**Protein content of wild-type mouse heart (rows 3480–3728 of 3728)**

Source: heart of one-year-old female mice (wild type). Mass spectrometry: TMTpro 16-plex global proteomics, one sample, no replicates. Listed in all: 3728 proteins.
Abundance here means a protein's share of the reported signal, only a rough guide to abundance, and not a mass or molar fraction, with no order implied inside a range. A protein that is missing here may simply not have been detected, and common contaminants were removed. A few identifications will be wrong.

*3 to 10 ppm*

| Gene name | Accession | Protein |
| --- | --- | --- |
| Ajm1 | A2AJA9 | Apical junction component 1 homolog |
| Anapc1 | P53995 | Anaphase-promoting complex subunit 1 |
| Ankrd44 | B2RXR6 | Serine/threonine-protein phosphatase 6 regulatory ankyrin repeat subunit B |
| Anxa8 | O35640 | Annexin A8 |
| Aox1 | O54754 | Aldehyde oxidase 1 |
| Ap3m2 | Q8R2R9 | AP-3 complex subunit mu-2 |
| Apom | Q9Z1R3 | Apolipoprotein M |
| Appl2 | Q8K3G9 | DCC-interacting protein 13-beta |
| Arhgap23 | Q69ZH9 | Rho GTPase-activating protein 23 |
| Arhgap32 | Q811P8 | Rho GTPase-activating protein 32 |
| Arhgef12 | Q8R4H2 | Rho guanine nucleotide exchange factor 12 |
| Ash2l | Q91X20 | Set1/Ash2 histone methyltransferase complex subunit ASH2 |
| Atl1 | Q8BH66 | Atlastin-1 |
| B4galt1 | P15535 | Beta-1,4-galactosyltransferase 1 |
| C2cd2l | Q80X80 | Phospholipid transfer protein C2CD2L |
| Carmil1 | Q6EDY6 | F-actin-uncapping protein LRRC16A |
| Ccdc12 | Q8R344 | Coiled-coil domain-containing protein 12 |
| Ccdc124 | Q9D8X2 | Coiled-coil domain-containing protein 124 |
| Ccdc93 | Q7TQK5 | Coiled-coil domain-containing protein 93 |
| Cd209b | Q8CJ91 | CD209 antigen-like protein B |
| Chkb | O55229 | Choline/ethanolamine kinase |
| Chm | Q9QXG2 | Rab proteins geranylgeranyltransferase component A 1 |
| Ciao2a | Q9DCL2 | Cytosolic iron-sulfur assembly component 2A |
| Cmc1 | Q9CPZ8 | COX assembly mitochondrial protein homolog |
| Cmtr1 | Q9DBC3 | Cap-specific mRNA (nucleoside-2'-O-)-methyltransferase 1 |
| Cog6 | Q8R3I3 | Conserved oligomeric Golgi complex subunit 6 |
| Cog7 | Q3UM29 | Conserved oligomeric Golgi complex subunit 7 |
| Commd5 | Q8R395 | COMM domain-containing protein 5 |
| Cpsf1 | Q9EPU4 | Cleavage and polyadenylation specificity factor subunit 1 |
| Cttnbp2 | B9EJA2 | Cortactin-binding protein 2 |
| Cyp20a1 | Q8BKE6 | Cytochrome P450 20A1 |
| Cyp4a10 | O88833 | Cytochrome P450 4A10 |
| Cyp4v2 | Q9DBW0 | Cytochrome P450 4V2 |
| D17h6s53e | Q9Z1R4 | Uncharacterized protein C6orf47 homolog |
| Dpp9 | Q8BVG4 | Dipeptidyl peptidase 9 |
| Ece1 | Q4PZA2 | Endothelin-converting enzyme 1 |
| Ecm1 | Q61508 | Extracellular matrix protein 1 |
| Eef2k | O08796 | Eukaryotic elongation factor 2 kinase |
| Efhd1 | Q9D4J1 | EF-hand domain-containing protein D1 |
| Eif2d | Q61211 | Eukaryotic translation initiation factor 2D |
| Ephb2 | P54763 | Ephrin type-B receptor 2 |
| Eri3 | Q8C460 | ERI1 exoribonuclease 3 |
| Erlec1 | Q8VEH8 | Endoplasmic reticulum lectin 1 |
| Evpl | Q9D952 | Envoplakin |
| Exosc8 | Q9D753 | Exosome complex component RRP43 |
| Fastkd2 | Q922E6 | FAST kinase domain-containing protein 2, mitochondrial |
| Fcsk | Q7TMC8 | L-fucose kinase |
| Fndc3a | Q8BX90 | Fibronectin type-III domain-containing protein 3A |
| Frg1 | P97376 | Protein FRG1 |
| Ftsj3 | Q9DBE9 | pre-rRNA 2'-O-ribose RNA methyltransferase FTSJ3 |
| Git2 | Q9JLQ2 | ARF GTPase-activating protein GIT2 |
| Glrx2 | Q923X4 | Glutaredoxin-2, mitochondrial |
| Golph3l | Q8R088 | Golgi phosphoprotein 3-like |
| Gosr1 | O88630 | Golgi SNAP receptor complex member 1 |
| Gpatch8 | A2A6A1 | G patch domain-containing protein 8 |
| Grin2b | Q01097 | Glutamate receptor ionotropic, NMDA 2B |
| Hspa13 | Q8BM72 | Heat shock 70 kDa protein 13 |
| Igfals | P70389 | Insulin-like growth factor-binding protein complex acid labile subunit |
| Ikbkb | O88351 | Inhibitor of nuclear factor kappa-B kinase subunit beta |
| Ints10 | Q8K2A7 | Integrator complex subunit 10 |
| Itgb8 | Q0VBD0 | Integrin beta-8 |
| Iyd | Q9DCX8 | Iodotyrosine deiodinase 1 |
| Jcad | Q5DTX6 | Junctional cadherin 5-associated protein |
| Kifbp | Q6ZPU9 | KIF-binding protein |
| Las1l | A2BE28 | Ribosomal biogenesis protein LAS1L |
| Lbh | Q9CX60 | Protein LBH |
| Lemd2 | Q6DVA0 | LEM domain-containing protein 2 |
| Lgals7 | O54974 | Galectin-7 |
| Lpgat1 | Q91YX5 | Acyl-CoA:lysophosphatidylglycerol acyltransferase 1 |
| Lrch1 | P62046 | Leucine-rich repeat and calponin homology domain-containing protein 1 |
| Magi1 | Q6RHR9 | Membrane-associated guanylate kinase, WW and PDZ domain-containing protein 1 |
| Med24 | Q99K74 | Mediator of RNA polymerase II transcription subunit 24 |
| Mif4gd | Q3UBZ5 | MIF4G domain-containing protein |
| Mvk | Q9R008 | Mevalonate kinase |
| Nek7 | Q9ES74 | Serine/threonine-protein kinase Nek7 |
| Nt5c3b | Q3UFY7 | 7-methylguanosine phosphate-specific 5'-nucleotidase |
| Nt5dc1 | Q8C5P5 | 5'-nucleotidase domain-containing protein 1 |
| Nup93 | Q8BJ71 | Nuclear pore complex protein Nup93 |
| Oas1a | P11928 | 2'-5'-oligoadenylate synthase 1A |
| Orm1 | Q60590 | Alpha-1-acid glycoprotein 1 |
| Pak1ip1 | Q9DCE5 | p21-activated protein kinase-interacting protein 1 |
| Pam16 | Q9CQV1 | Mitochondrial import inner membrane translocase subunit TIM16 |
| Papss1 | Q60967 | Bifunctional 3'-phosphoadenosine 5'-phosphosulfate synthase 1 |
| Phf5a | P83870 | PHD finger-like domain-containing protein 5A |
| Phykpl | Q8R1K4 | 5-phosphohydroxy-L-lysine phospho-lyase |
| Pla2g7 | Q60963 | Platelet-activating factor acetylhydrolase |
| Plekha6 | Q7TQG1 | Pleckstrin homology domain-containing family A member 6 |
| Plod1 | Q9R0E2 | Procollagen-lysine,2-oxoglutarate 5-dioxygenase 1 |
| Pnpla8 | Q8K1N1 | Calcium-independent phospholipase A2-gamma |
| Polr2b | Q8CFI7 | DNA-directed RNA polymerase II subunit RPB2 |
| Polr2c | P97760 | DNA-directed RNA polymerase II subunit RPB3 |
| Pon2 | Q62086 | Serum paraoxonase/arylesterase 2 |
| Ppil4 | Q9CXG3 | Peptidyl-prolyl cis-trans isomerase-like 4 |
| Ppp1r8 | Q8R3G1 | Nuclear inhibitor of protein phosphatase 1 |
| Ppp2r5b | Q6PD28 | Serine/threonine-protein phosphatase 2A 56 kDa regulatory subunit beta isoform |
| Prcp | Q7TMR0 | Lysosomal Pro-X carboxypeptidase |
| Prkcz | Q02956 | Protein kinase C zeta type |
| Psmd10 | Q9Z2X2 | 26S proteasome non-ATPase regulatory subunit 10 |
| Pycr3 | Q9DCC4 | Pyrroline-5-carboxylate reductase 3 |
| Pyhin1 | Q8BV49 | Pyrin and HIN domain-containing protein 1 |
| Qrich1 | Q3UA37 | Transcriptional regulator QRICH1 |
| Rab23 | P35288 | Ras-related protein Rab-23 |
| Rabl6 | Q5U3K5 | Rab-like protein 6 |
| Rbbp5 | Q8BX09 | Retinoblastoma-binding protein 5 |
| Rbks | Q8R1Q9 | Ribokinase |
| Rbm15 | Q0VBL3 | RNA-binding protein 15 |
| Rbm27 | Q5SFM8 | RNA-binding protein 27 |
| Rbm4b | Q8VE92 | RNA-binding protein 4B |
| RO60 | O08848 | RNA-binding protein Ro60 |
| Rrp1 | P56183 | Ribosomal RNA processing protein 1 homolog A |
| Safb | D3YXK2 | Scaffold attachment factor B1 |
| Selenoh | Q3UQA7 | Selenoprotein H |
| Selenoo | Q9DBC0 | Protein adenylyltransferase SelO, mitochondrial |
| Sf3b5 | Q923D4 | Splicing factor 3B subunit 5 |
| Sigirr | Q9JLZ8 | Single Ig IL-1-related receptor |
| Sik3 | Q6P4S6 | Serine/threonine-protein kinase SIK3 |
| Slc22a13 | Q6A4L0 | Solute carrier family 22 member 13 |
| Slc25a24 | Q8BMD8 | Mitochondrial adenyl nucleotide antiporter SLC25A24 |
| Slc25a25 | A2ASZ8 | Mitochondrial adenyl nucleotide antiporter SLC25A25 |
| Slc26a1 | P58735 | Sulfate anion transporter 1 |
| Slc39a7 | Q31125 | Zinc transporter SLC39A7 |
| Smg1 | Q8BKX6 | Serine/threonine-protein kinase SMG1 |
| Smyd5 | Q3TYX3 | Protein-lysine N-trimethyltransferase SMYD5 |
| Snx15 | Q91WE1 | Sorting nexin-15 |
| Snx4 | Q91YJ2 | Sorting nexin-4 |
| Sorl1 | O88307 | Sortilin-related receptor |
| Srgap2 | Q91Z67 | SLIT-ROBO Rho GTPase-activating protein 2 |
| Srgap3 | Q812A2 | SLIT-ROBO Rho GTPase-activating protein 3 |
| Sting1 | Q3TBT3 | Stimulator of interferon genes protein |
| Tanc1 | Q0VGY8 | Protein TANC1 |
| Tbcel | Q8C5W3 | Tubulin-specific chaperone cofactor E-like protein |
| Tmem176b | Q9R1Q6 | Transmembrane protein 176B |
| Tmem38b | Q9DAV9 | Trimeric intracellular cation channel type B |
| Tnrc6b | Q8BKI2 | Trinucleotide repeat-containing gene 6B protein |
| Tomm34 | Q9CYG7 | Mitochondrial import receptor subunit TOM34 |
| Trappc9 | Q3U0M1 | Trafficking protein particle complex subunit 9 |
| Tspan31 | Q9CQ88 | Tetraspanin-31 |
| Tubgcp3 | P58854 | Gamma-tubulin complex component 3 |
| Unc13a | Q4KUS2 | Protein unc-13 homolog A |
| Urad | Q283N4 | 2-oxo-4-hydroxy-4-carboxy-5-ureidoimidazoline decarboxylase |
| Vps41 | Q5KU39 | Vacuolar protein sorting-associated protein 41 homolog |
| Washc1 | Q8VDD8 | WASH complex subunit 1 |
| Wdr26 | Q8C6G8 | WD repeat-containing protein 26 |
| Wnk2 | Q3UH66 | Serine/threonine-protein kinase WNK2 |
| Znf638 | Q61464 | Zinc finger protein 638 |
| Znfx1 | Q8R151 | NFX1-type zinc finger-containing protein 1 |

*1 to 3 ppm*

| Gene name | Accession | Description |
| --- | --- | --- |
| Adcy9 | P51830 | Adenylate cyclase type 9 |
| Adi1 | Q99JT9 | Acireductone dioxygenase |
| Als2 | Q920R0 | Alsin |
| Angel2 | Q8K1C0 | Protein angel homolog 2 |
| Arpp19 | P56212 | cAMP-regulated phosphoprotein 19 |
| Atat1 | Q8K341 | Alpha-tubulin N-acetyltransferase 1 |
| Atg16l1 | Q8C0J2 | Autophagy-related protein 16-1 |
| Atg2b | Q80XK6 | Autophagy-related protein 2 homolog B |
| Atp8b1 | Q148W0 | Phospholipid-transporting ATPase IC |
| B4galnt1 | Q09200 | Beta-1,4 N-acetylgalactosaminyltransferase 1 |
| Babam2 | Q8K3W0 | BRISC and BRCA1-A complex member 2 |
| Bbox1 | Q924Y0 | Gamma-butyrobetaine dioxygenase |
| C1qa | P98086 | Complement C1q subcomponent subunit A |
| Cacna1e | Q61290 | Voltage-dependent R-type calcium channel subunit alpha-1E |
| Card19 | Q9D1I2 | Caspase recruitment domain-containing protein 19 |
| Ccdc51 | Q3URS9 | Mitochondrial potassium channel |
| Ccdc91 | Q9D8L5 | Coiled-coil domain-containing protein 91 |
| Ccm2 | Q8K2Y9 | Cerebral cavernous malformations protein 2 homolog |
| Cdk18 | Q04899 | Cyclin-dependent kinase 18 |
| Cic | Q924A2 | Protein capicua homolog |
| Cilp2 | D3Z7H8 | Cartilage intermediate layer protein 2 |
| Clcn3 | P51791 | H(+)/Cl(-) exchange transporter 3 |
| Clec3b | P43025 | Tetranectin |
| Copz2 | Q9JHH9 | Coatomer subunit zeta-2 |
| Cwc27 | Q3TKY6 | Spliceosome-associated protein CWC27 homolog |
| Dgkg | Q91WG7 | Diacylglycerol kinase gamma |
| Dgkz | Q80UP3 | Diacylglycerol kinase zeta |
| Dip2a | Q8BWT5 | Disco-interacting protein 2 homolog A |
| Dnlz | Q9D113 | DNL-type zinc finger protein |
| Dock4 | P59764 | Dedicator of cytokinesis protein 4 |
| Ecd | Q9CS74 | Protein ecdysoneless homolog |
| Eif4ebp2 | P70445 | Eukaryotic translation initiation factor 4E-binding protein 2 |
| Exoc6 | Q8R313 | Exocyst complex component 6 |
| Fam120c | Q8C3F2 | Constitutive coactivator of PPAR-gamma-like protein 2 |
| Fam241a | Q9CZL2 | Uncharacterized protein FAM241A |
| Fbxo6 | Q9QZN4 | F-box only protein 6 |
| Fmo4 | Q8VHG0 | Dimethylaniline monooxygenase [N-oxide-forming] 4 |
| Gab1 | Q9QYY0 | GRB2-associated-binding protein 1 |
| Gas6 | Q61592 | Growth arrest-specific protein 6 |
| Gatad2b | Q8VHR5 | Transcriptional repressor p66-beta |
| Gdpgp1 | Q3TLS3 | GDP-D-glucose phosphorylase 1 |
| Gid8 | Q9D7M1 | Glucose-induced degradation protein 8 homolog |
| Gpam | Q61586 | Glycerol-3-phosphate acyltransferase 1, mitochondrial |
| Hddc2 | Q3SXD3 | 5'-deoxynucleotidase HDDC2 |
| Hecw2 | Q6I6G8 | E3 ubiquitin-protein ligase HECW2 |
| Hspa14 | Q99M31 | Heat shock 70 kDa protein 14 |
| Ifi35 | Q9D8C4 | Interferon-induced 35 kDa protein homolog |
| Igfbp7 | Q61581 | Insulin-like growth factor-binding protein 7 |
| Impa2 | Q91UZ5 | Inositol monophosphatase 2 |
| Khnyn | Q80U38 | Protein KHNYN |
| Lamtor5 | Q9D1L9 | Ragulator complex protein LAMTOR5 |
| Man1a1 | P45700 | Mannosyl-oligosaccharide 1,2-alpha-mannosidase IA |
| Metap1 | Q8BP48 | Methionine aminopeptidase 1 |
| Micu1 | Q8VCX5 | Calcium uptake protein 1, mitochondrial |
| Mrps16 | Q9CPX7 | Small ribosomal subunit protein bS16m |
| Ms4a1 | P19437 | B-lymphocyte antigen CD20 |
| Mtmr6 | Q8VE11 | Phosphatidylinositol-3,5-bisphosphate 3-phosphatase MTMR6 |
| Mzb1 | Q9D8I1 | Marginal zone B- and B1-cell-specific protein |
| Nfic | P70255 | Nuclear factor 1 C-type |
| Nmi | O35309 | N-myc-interactor |
| Nup188 | Q6ZQH8 | Nucleoporin NUP188 |
| Ocln | Q61146 | Occludin |
| Paox | Q8C0L6 | Peroxisomal N(1)-acetyl-spermine/spermidine oxidase |
| Pdgfrb | P05622 | Platelet-derived growth factor receptor beta |
| Pgs1 | Q8BHF7 | CDP-diacylglycerol--glycerol-3-phosphate 3-phosphatidyltransferase, mitochondrial |
| Plgrkt | Q9D3P8 | Plasminogen receptor (KT) |
| Pltp | P55065 | Phospholipid transfer protein |
| Polr1c | P52432 | DNA-directed RNA polymerases I and III subunit RPAC1 |
| Polr2a | P08775 | DNA-directed RNA polymerase II subunit RPB1 |
| Ppie | Q9QZH3 | Peptidyl-prolyl cis-trans isomerase E |
| Ppm1l | Q8BHN0 | Protein phosphatase 1L |
| Ptprf | A2A8L5 | Receptor-type tyrosine-protein phosphatase F |
| Q9D7E4 | Q9D7E4 | UPF0449 protein C19orf25 homolog |
| Rab11fip2 | G3XA57 | Rab11 family-interacting protein 2 |
| Rab24 | P35290 | Ras-related protein Rab-24 |
| Rbm12 | Q8R4X3 | RNA-binding protein 12 |
| Rdh11 | Q9QYF1 | Retinol dehydrogenase 11 |
| Retreg3 | Q9CQV4 | Reticulophagy regulator 3 |
| Sbno1 | Q689Z5 | Protein strawberry notch homolog 1 |
| Scd1 | P13516 | Acyl-CoA desaturase 1 |
| Scg3 | P47867 | Secretogranin-3 |
| Sec11c | Q9D8V7 | Signal peptidase complex catalytic subunit SEC11C |
| Seh1l | Q8R2U0 | Nucleoporin SEH1 |
| Sgtb | Q8VD33 | Small glutamine-rich tetratricopeptide repeat-containing protein beta |
| Shroom3 | Q9QXN0 | Protein Shroom3 |
| Slco1a4 | Q9EP96 | Solute carrier organic anion transporter family member 1A4 |
| Smcr8 | Q3UMB5 | Guanine nucleotide exchange protein SMCR8 |
| Srpk2 | O54781 | SRSF protein kinase 2 |
| Stk25 | Q9Z2W1 | Serine/threonine-protein kinase 25 |
| Sun1 | Q9D666 | SUN domain-containing protein 1 |
| Taf5 | Q8C092 | Transcription initiation factor TFIID subunit 5 |
| Tph2 | Q8CGV2 | Tryptophan 5-hydroxylase 2 |
| Trappc5 | Q9CQA1 | Trafficking protein particle complex subunit 5 |
| Tubgcp6 | G5E8P0 | Gamma-tubulin complex component 6 |
| Txnrd3 | Q99MD6 | Thioredoxin reductase 3 |
| Ube2v2 | Q9D2M8 | Ubiquitin-conjugating enzyme E2 variant 2 |
| Use1 | Q9CQ56 | Vesicle transport protein USE1 |
| Usp48 | Q3V0C5 | Ubiquitin carboxyl-terminal hydrolase 48 |
| Vps52 | Q8C754 | Vacuolar protein sorting-associated protein 52 homolog |
| Wdr91 | Q7TMQ7 | WD repeat-containing protein 91 |
| Xab2 | Q9DCD2 | Pre-mRNA-splicing factor SYF1 |

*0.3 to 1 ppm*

| Gene | Accession | Protein |
| --- | --- | --- |
| Nos1 | Q9Z0J4 | Nitric oxide synthase 1 |
| Ralgapa2 | A3KGS3 | Ral GTPase-activating protein subunit alpha-2 |